**SHexCer 42:1;O2**

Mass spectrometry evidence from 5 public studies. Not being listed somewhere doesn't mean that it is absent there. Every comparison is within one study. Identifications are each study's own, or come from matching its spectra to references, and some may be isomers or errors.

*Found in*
- HCT116 spheroids (Homo sapiens)	1 study
- HT-29 spheroids (Homo sapiens)	1 study
- brain (Mesocricetus auratus)	1 study
- brain (Mus musculus)	1 study
- ear skin (Mus musculus)	1 study
- eye (Mus musculus)	1 study
- skeletal muscle (Mus musculus)	1 study
- gastrocnemius muscle (Rattus norvegicus)	1 study
- kidney (Rattus norvegicus)	1 study

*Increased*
- human HCT 116 colon carcinoma cells; outer layer of 3D spheroid vs 2D monolayer: 1.9-fold (n=4)